Title: PYM1 (Partner of Y14 and mago) in Homo sapiens (entries 1 to 267 of 803)

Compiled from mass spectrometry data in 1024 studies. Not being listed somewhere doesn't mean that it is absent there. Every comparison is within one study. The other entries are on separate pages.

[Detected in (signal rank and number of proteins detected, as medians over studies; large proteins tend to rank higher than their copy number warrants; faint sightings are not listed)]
- chorionic villus	rank 72 of 680 (1 study)
- inner foreskin	rank 180 of 580 (1 study)
- outer foreskin	rank 190 of 600 (1 study)
- pluripotent stem cells	rank 640 of 5600 (1 study)
- BeWo b30 cells	rank 560 of 4000 (1 study)
- NCM460 cells	rank 370 of 1300 (1 study)
- microglia	rank 860 of 7200 (1 study)
- trophectoderm-like cells	rank 960 of 8600 (1 study)
- K029A cells	rank 820 of 6300 (1 study)
- iPSC-derived midbrain progenitor cells	rank 870 of 6700 (1 study)
- carotid artery	rank 530 of 2200 (1 study)
- VCaP cells	rank 910 of 6300 (2 studies, 890 to 940)
- small intestine epithelium	rank 340 of 890 (1 study)
- QH cells	rank 690 of 3500 (1 study)
- NT2 cells	rank 920 of 6100 (2 studies, 300 to 1500)
- H1975 cells	rank 650 of 3000 (1 study)
- CD4+ T cells	rank 1000 of 7700 (3 studies, 830 to 3200)
- colon cancer cells	rank 920 of 6100 (1 study)
- JSQ-3 cells	rank 680 of 3300 (1 study)
- KM12L4a cells	rank 890 of 5600 (1 study)
- duodenum	rank 410 of 1200 (1 study)
- NBL-S cells	rank 750 of 3900 (1 study)
- intermediate monocytes	rank 770 of 4100 (1 study)
- H9 embryonic stem cells	rank 810 of 4600 (1 study)
- epidermis of skin equivalent	rank 730 of 3700 (1 study)
- embryoid bodies	rank 1000 of 7200 (1 study)
- SQ20B cells	rank 700 of 3200 (1 study)
- neurons	rank 940 of 5800 (1 study)
- B-ALL cells	rank 540 of 1800 (1 study)
- naive B cells	rank 540 of 1800 (1 study)
- H1944 cells	rank 660 of 2700 (1 study)
- ChiPS4 cells	rank 790 of 3900 (1 study)
- intestinal organoid monolayers (Homo sapiens with microbial community)	rank 1000 of 6300 (1 study)
- neural stem cells	rank 1200 of 8400 (2 studies, 940 to 1400)
- jejunal enteroids	rank 1100 of 6700 (1 study)
- melanoma tumor	rank 690 of 2700 (1 study)
- hESC-derived organoids	rank 1100 of 7200 (1 study)
- double-positive cells	rank 1000 of 5800 (1 study)
- LS174T cells	rank 940 of 4700 (2 studies, 800 to 1100)
- MCF7-TR cells	rank 490 of 1300 (1 study)
- NLF cells	rank 840 of 3600 (1 study)
- lymphoma cell lines	rank 1300 of 9100 (1 study)
- LS180 cells	rank 1500 of 11000 (1 study)
- CD34+ hematopoietic stem/progenitor cells	rank 1200 of 7000 (1 study)
- mature monocyte-derived dendritic cells (Homo sapiens with human herpesvirus 1)	rank 890 of 3800 (1 study)
- MD55A3 cells	rank 1300 of 7700 (1 study)
- iPSC-derived cardiomyocyte differentiation culture	rank 990 of 4400 (1 study)
- mature monocyte-derived dendritic cells	rank 920 of 3800 (1 study)
- colon organoids	rank 1000 of 4800 (2 studies, 550 to 1500)
- monocytes	rank 820 of 3000 (3 studies, 590 to 1100)
- SW480 and SW620 cells	rank 920 of 3700 (1 study)
- telencephalic organoids	rank 1200 of 5900 (1 study)
- leukemic stem/progenitor cells	rank 1400 of 7800 (1 study)
- exocrine pancreas	rank 1200 of 5800 (2 studies, 1100 to 1300)
- MCF7 and T47D cells	rank 1400 of 7400 (1 study)
- bronchoalveolar lavage fluid	rank 600 of 1400 (2 studies, 540 to 660)
- iPSC-derived neurons	rank 1300 of 6800 (6 studies, 580 to 1900)
- HCA2 fibroblasts	rank 720 of 2000 (1 study)
- prostate cancer organoids	rank 1400 of 7100 (1 study)
- pancreatic islets	rank 1200 of 5200 (2 studies, 830 to 1500)
- KMS-34 cells	rank 1100 of 4700 (1 study)
- SW620 cells	rank 1300 of 6500 (3 studies, 1200 to 2300)
- monocyte-derived mature dendritic cells (Homo sapiens with Human alphaherpesvirus 1)	rank 1000 of 3900 (1 study)
- 22Rv1 cells	rank 1200 of 5000 (8 studies, middle half 820 to 1500)
- monocyte-derived mature dendritic cells	rank 1000 of 3900 (1 study)
- blastocyst	rank 1300 of 5800 (1 study)
- Merkel cell carcinoma xenograft tumor (Homo sapiens with Mus musculus)	rank 1700 of 11000 (1 study)
- LNCaP cells	rank 1300 of 6000 (7 studies, 820 to 3600)
- Huh7 cells (Homo sapiens with Severe acute respiratory syndrome coronavirus 2)	rank 1300 of 5900 (2 studies, 920 to 1600)
- OE33 cells	rank 1000 of 3700 (1 study)
- regulatory T cells	rank 930 of 3100 (1 study)
- SUIT-2.028 cells	rank 700 of 1700 (1 study)
- Ramos cells	rank 1300 of 5500 (4 studies, 1000 to 2300)
- esophagus	rank 1200 of 4600 (4 studies, 540 to 3200)
- neural progenitor cells	rank 1500 of 7300 (3 studies, 880 to 1500)
- SK-OV-3 cells	rank 900 of 2800 (4 studies, 200 to 2400)
- cholangiocytes	rank 1500 of 7500 (1 study)
- iPSC-derived macrophages	rank 1200 of 5300 (3 studies, 1200 to 1700)
- MFM223 and MDA-MB-231 cells	rank 1400 of 6900 (1 study)
- brain organoids (Homo sapiens with Oropouche virus)	rank 1200 of 5200 (1 study)
- enteroids	rank 1400 of 6300 (1 study)
- induced hepatocytes	rank 1300 of 5900 (1 study)
- NT2-D1 cells	rank 1200 of 4800 (1 study)
- mature monocyte-derived dendritic cells (Homo sapiens with human herpesvirus 2)	rank 1100 of 3800 (1 study)
- colorectal cancer organoids	rank 1400 of 6200 (3 studies, 580 to 2500)
- SCC61 cells	rank 1000 of 3300 (1 study)
- monocyte-derived mature dendritic cells (Homo sapiens with Human alphaherpesvirus 2)	rank 1100 of 3900 (1 study)
- luminal progenitor cells	rank 1400 of 5800 (1 study)
- neural stem cell spheroids	rank 920 of 2600 (1 study)
- embryonic stem cells	rank 1500 of 7100 (6 studies, 1100 to 2400)
- HEK293A cells	rank 1200 of 4400 (1 study)
- RPMI-8226 cells	rank 1400 of 6200 (2 studies, 1200 to 1600)
- tumor	rank 1400 of 6200 (1 study)
- Patu-T cells	rank 950 of 2800 (1 study)
- induced pluripotent stem cells	rank 1500 of 7200 (19 studies, middle half 1200 to 2000)
- HT-29 cells	rank 1600 of 7500 (5 studies, 1500 to 3700)
- H441 cells	rank 1600 of 7700 (2 studies, 1400 to 1800)
- liver spheroids	rank 1400 of 5900 (1 study)
- Flp-In T-REx 293 cells	rank 1700 of 8300 (1 study)
- hepatic progenitor cells	rank 1100 of 3400 (1 study)
- A431 cells	rank 1400 of 5200 (2 studies, 720 to 2000)
- NUGC cells	rank 890 of 2200 (1 study)
- HMC3 cells	rank 1700 of 8100 (2 studies, 1400 to 2000)
- mammary xenograft tumor (Homo sapiens with Mus musculus)	rank 1700 of 8100 (1 study)
- ovarian tumor	rank 1600 of 7300 (3 studies, 1600 to 2100)
- mesangial cells	rank 1600 of 6800 (1 study)
- RERF-LC-KJ cells	rank 1100 of 3300 (1 study)
- pericytes (Homo sapiens with Severe acute respiratory syndrome coronavirus 2)	rank 1500 of 6500 (1 study)
- KM12 cells	rank 1400 of 5500 (2 studies, 1300 to 1600)
- SKOV3-IP1 cells	rank 1500 of 6300 (1 study)
- LS1034 cells	rank 1700 of 7900 (1 study)
- hematopoietic stem cells	rank 1200 of 3500 (1 study)
- Huh7 cells	rank 1700 of 7300 (10 studies, middle half 1300 to 2000)
- THP-1 cells	rank 1500 of 5500 (14 studies, middle half 1000 to 2000)
- mobilized peripheral blood CD34+ cells	rank 1800 of 8300 (1 study)
- CD8+ T cells	rank 960 of 2400 (2 studies, 570 to 1400)
- conventional CD4+ T cells	rank 1100 of 3000 (1 study)
- pancreatic cancer cell lines	rank 1200 of 3500 (1 study)
- alveolar type 2 epithelial cells	rank 1000 of 2600 (1 study)
- skin organoid epidermis	rank 1700 of 7100 (1 study)
- HUVEC-CS cells	rank 1500 of 5900 (1 study)
- germinal vesicle oocytes	rank 1600 of 6000 (1 study)
- SK-N-BE(2) cells	rank 1600 of 6600 (2 studies, 850 to 2400)
- TT cells	rank 1800 of 8100 (1 study)
- NCI-H292 cells	rank 1500 of 6000 (1 study)
- T cells	rank 1300 of 4200 (6 studies, 340 to 1900)
- kidney organoids	rank 1200 of 3800 (2 studies, 820 to 1700)
- cancer cell lines	rank 1700 of 6900 (2 studies, 1100 to 2300)
- pericytes (Homo sapiens with Human immunodeficiency virus 1 with Severe acute respiratory syndrome coronavirus 2)	rank 1600 of 6500 (1 study)
- MV4-11 cells	rank 1600 of 6300 (6 studies, 650 to 2200)
- SW48 cells	rank 1200 of 3400 (1 study)
- stem cell-derived islets	rank 1400 of 4700 (1 study)
- prostate tumor orthograft (Homo sapiens with Mus musculus)	rank 1100 of 3000 (1 study)
- AGS cells	rank 1500 of 5300 (3 studies, 1400 to 2300)
- THP-1 macrophages	rank 1400 of 4900 (9 studies, middle half 1300 to 1800)
- Huh-7 Lunet cells	rank 1100 of 2700 (1 study)
- HBEC3-KT cells	rank 1400 of 4600 (1 study)
- iPSC-derived neural stem cells (Homo sapiens with Zika virus)	rank 800 of 1500 (1 study)
- granulosa cells	rank 1400 of 4200 (2 studies, 1200 to 1500)
- differentiated neural progenitor cells	rank 1600 of 5900 (1 study)
- mammary epithelial and breast cancer cell lines	rank 1400 of 4300 (1 study)
- jejunal enterocytes	rank 1700 of 6200 (1 study)
- ERα-CALUX cells	rank 1400 of 4700 (1 study)
- Huh7 cells (Homo sapiens with SARS coronavirus)	rank 1700 of 6500 (1 study)
- jejunal mucosa	rank 1700 of 6400 (1 study)
- BxPC-3 cells	rank 1200 of 3400 (2 studies)
- LNCaP AI cells	rank 1800 of 6700 (1 study)
- SNU-C5 cells (Homo sapiens with Escherichia coli)	rank 2100 of 9100 (1 study)
- HaCaT cells	rank 1600 of 5800 (5 studies, 1300 to 2500)
- OCI-AML3 cells	rank 1400 of 4300 (3 studies, 670 to 2000)
- NCI-H23 cells	rank 1600 of 5400 (2 studies, 1400 to 1800)
- peripheral blood leukocytes	rank 1400 of 4100 (1 study)
- SCC13 cells	rank 1400 of 4400 (1 study)
- LM3 cells	rank 1600 of 5300 (1 study)
- PANC-1 and stellate cell co-culture	rank 1000 of 2200 (1 study)
- MOLT-16 cells	rank 1300 of 3400 (1 study)
- EBC-1 cells	rank 1500 of 5000 (2 studies, 1100 to 2000)
- NCI-H660 cells	rank 2100 of 9500 (1 study)
- reticulocytes	rank 750 of 1200 (1 study)
- A549-ACE2 cells (Homo sapiens with Severe acute respiratory syndrome-related coronavirus)	rank 1700 of 5700 (1 study)
- CD3+ T cells	rank 1200 of 3100 (1 study)
- MCF-7 cells	rank 1500 of 4600 (31 studies, middle half 1000 to 2000)
- iPSC-derived neural stem cells (Homo sapiens with Dengue virus)	rank 860 of 1500 (1 study)
- HepG2 cells	rank 1700 of 6000 (20 studies, middle half 1400 to 2300)
- pancreatic ductal adenocarcinoma xenograft (Homo sapiens with Mus musculus)	rank 1200 of 2800 (1 study)
- 293T cells (Homo sapiens with Severe acute respiratory syndrome coronavirus 2)	rank 1900 of 7600 (1 study)
- breast	rank 1700 of 5900 (1 study)
- 293T cells	rank 1900 of 7600 (1 study)
- dermal interstitial fluid	rank 800 of 1300 (1 study)
- SW1463 cells	rank 2100 of 8600 (1 study)
- WM-266-4 cells	rank 1100 of 2500 (1 study)
- stem cell-derived cerebral organoids	rank 1700 of 5600 (1 study)
- SNU-C5 cells	rank 2000 of 8000 (1 study)
- bone marrow reticulocytes	rank 940 of 1700 (1 study)
- BE(2)-C cells	rank 1700 of 5400 (2 studies, 1400 to 2000)
- CD4+CCR6+ T cells	rank 1600 of 5000 (1 study)
- PNT1A cells	rank 1600 of 5300 (1 study)
- CaOV3 cells	rank 1600 of 5000 (1 study)
- iPSC-derived cardiomyocytes	rank 1800 of 6100 (6 studies, 620 to 3500)
- SH-SY5Y cells	rank 1900 of 7300 (14 studies, middle half 1400 to 2500)
- bone marrow plasma cells	rank 1600 of 4900 (2 studies, 1100 to 2100)
- ML-2 cells	rank 1700 of 5800 (1 study)
- oral squamous cell carcinoma	rank 1500 of 4600 (1 study)
- T47D cells	rank 1600 of 4800 (7 studies, 1200 to 3700)
- PSN1 cells	rank 2100 of 8900 (1 study)
- RCC4 cells	rank 1800 of 6300 (1 study)
- IMR-32 cells	rank 1300 of 3200 (1 study)
- iPSC-derived neural stem cells	rank 890 of 1500 (1 study)
- Caco-2 cells	rank 1700 of 5200 (5 studies, 1200 to 1900)
- bronchial epithelial cells (Homo sapiens with Severe acute respiratory syndrome-related coronavirus)	rank 1700 of 5400 (1 study)
- synovial fibroblasts	rank 1500 of 4100 (2 studies, 440 to 2500)
- EGI-1 cells	rank 1800 of 5800 (1 study)
- intestinal epithelial cell monolayers	rank 1700 of 5500 (1 study)
- intestine	rank 1100 of 2400 (2 studies, 470 to 1800)
- Ishikawa cells	rank 1700 of 5400 (2 studies, 1500 to 1900)
- Caco-2 cells (Homo sapiens with Severe acute respiratory syndrome coronavirus 2)	rank 1700 of 5100 (4 studies, 1100 to 2600)
- epidermal keratinocytes	rank 1400 of 3400 (2 studies, 710 to 2000)
- NB1 cells	rank 2100 of 8300 (2 studies, 1800 to 2500)
- AMO-1 cells	rank 1700 of 5300 (1 study)
- HPAF-II cells	rank 1200 of 2700 (3 studies, 440 to 1400)
- naive pluripotent stem cells	rank 1500 of 4300 (1 study)
- C3A cells	rank 1400 of 3400 (1 study)
- Huh7 xenograft tumor (Homo sapiens with Mus musculus)	rank 1600 of 4400 (1 study)
- HCT-15 cells	rank 1800 of 5900 (2 studies, 1700 to 1900)
- A375R cells	rank 1800 of 5600 (1 study)
- tonsil	rank 1700 of 5000 (1 study)
- A431/CCKBR cells	rank 1400 of 3500 (1 study)
- podocytes	rank 1300 of 2900 (1 study)
- SiHa cells (Homo sapiens with Human papillomavirus type 16)	rank 1500 of 3900 (1 study)
- colon	rank 1600 of 4400 (6 studies, 200 to 2600)
- colon goblet cells	rank 2000 of 6800 (1 study)
- BT-474 cells	rank 1900 of 6100 (3 studies, 1800 to 2400)
- Panc-1 cells	rank 1800 of 5900 (7 studies, 1100 to 2400)
- mesenchymal stem cells	rank 2000 of 6800 (3 studies, 950 to 2400)
- JeKo-1 cells	rank 1800 of 5500 (1 study)
- SW1990 cells	rank 2000 of 7000 (1 study)
- AsPC-1 cells	rank 1500 of 4000 (3 studies, 1400 to 3100)
- HSB-2 cells	rank 1400 of 3300 (1 study)
- IGROV1 cells	rank 1800 of 5200 (1 study)
- THP-1 cells (Homo sapiens with Mycobacterium marinum)	rank 1400 of 3100 (1 study)
- low-grade serous ovarian carcinoma cell lines	rank 1800 of 5500 (1 study)
- Calu-3 cells	rank 2100 of 7400 (2 studies, 1500 to 2700)
- placenta	rank 1100 of 2100 (2 studies, 1000 to 1200)
- iPSC-derived midbrain dopaminergic neurons	rank 2000 of 6800 (2 studies, 1700 to 2400)
- LPS141 cells	rank 2000 of 6600 (1 study)
- COR-L24 cells	rank 2300 of 8500 (1 study)
- dermal microvascular endothelial cells	rank 2000 of 6700 (2 studies)
- nasal mucosa	rank 1600 of 4000 (1 study)
- medulloblastoma tumor	rank 2300 of 8300 (1 study)
- colorectal adenoma	rank 1800 of 5200 (2 studies, 1200 to 2400)
- bronchial epithelial cells	rank 1500 of 3700 (3 studies, 770 to 1800)
- myoblasts (Homo sapiens with Zika virus)	rank 1400 of 3300 (1 study)
- A549-ACE2 cells (Homo sapiens with Severe acute respiratory syndrome coronavirus 2)	rank 1900 of 5700 (3 studies, 1600 to 2700)
- SEM cells	rank 2300 of 8100 (1 study)
- neuroblastoma cells	rank 1300 of 2700 (2 studies, 930 to 1700)
- glioblastoma primary cells	rank 1400 of 3200 (1 study)
- HGEK-16 gingival keratinocytes (Homo sapiens with Aggregatibacter aphrophilus)	rank 1400 of 3300 (1 study)
- Hep3B2.1-7 cells	rank 2000 of 6600 (1 study)
- myoblasts	rank 1500 of 3400 (1 study)
- blood serum	rank 920 of 1300 (1 study)
- Ewing sarcoma xenograft tumors (Homo sapiens with Mus musculus)	rank 1900 of 5600 (1 study)
- ABC-1 cells	rank 1500 of 3300 (1 study)
- ACHN cells	rank 1500 of 3400 (1 study)
- head and neck squamous cell carcinoma tumor	rank 2400 of 9200 (1 study)
- MKN cells	rank 1200 of 2200 (1 study)
- urothelial tumoroids	rank 1600 of 3800 (1 study)
- T-REx-293 cells	rank 2100 of 7100 (2 studies, 1700 to 2600)
- RMG-1 cells	rank 1300 of 2500 (1 study)
- A549-ACE2 cells	rank 1900 of 5700 (3 studies, 1600 to 2900)
- Caki-2 cells	rank 1500 of 3300 (1 study)
- pancreatic neuroendocrine neoplasm	rank 2100 of 7000 (1 study)
- thymus	rank 1400 of 3100 (1 study)
- 2-cell embryo	rank 2000 of 6100 (1 study)
- HCT116 cells	rank 1900 of 5600 (30 studies, middle half 1700 to 2300)
- MM.1S cells	rank 1900 of 5600 (8 studies, middle half 1700 to 2400)
- 3D bone model	rank 1500 of 3300 (1 study)
- THP-1 cells (Homo sapiens with Semliki Forest virus)	rank 1800 of 4900 (1 study)
- RD cells (Homo sapiens with Enterovirus A71)	rank 1300 of 2600 (1 study)
- MRC-5 cells (Homo sapiens with Simian adenovirus Y25 with Severe acute respiratory syndrome coronavirus 2)	rank 2000 of 5900 (1 study)
- lung tumor	rank 2100 of 6600 (3 studies, 1900 to 2500)
- SK-N-BE(2)-C cells	rank 1800 of 4700 (1 study)
- HGEK-16 gingival keratinocytes	rank 1400 of 3100 (1 study)
- HGEK-16 gingival keratinocytes (Homo sapiens with Aggregatibacter aphrophilus with Aggregatibacter actinomycetemcomitans)	rank 1500 of 3300 (1 study)
- Calu-3 cells (Homo sapiens with Severe acute respiratory syndrome coronavirus 2)	rank 2200 of 7400 (3 studies, 1600 to 2600)
- DU145 cells	rank 2100 of 6200 (2 studies, 1400 to 2800)
- platelets	rank 1600 of 3800 (2 studies, 1100 to 2100)
- imBMEP-A cells	rank 1600 of 3500 (1 study)